Title: Leishmania donovani LDBPK_221230 (Protein MAK16 homolog)

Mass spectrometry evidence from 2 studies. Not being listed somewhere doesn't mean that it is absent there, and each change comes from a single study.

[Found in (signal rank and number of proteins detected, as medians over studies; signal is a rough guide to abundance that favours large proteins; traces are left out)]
• cultured cells | no. 1400 of 5800 (2 studies, 820 to 1900)

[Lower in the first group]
• Leishmania donovani ornithine decarboxylase deletion (del-odc) promastigotes | 24 h putrescine starvation vs putrescine-supplemented 0 h | 1.3x (n=3)
• Leishmania donovani ornithine decarboxylase deletion (del-odc) promastigotes | 48 h putrescine starvation vs putrescine-supplemented 0 h | 1.4x (n=3)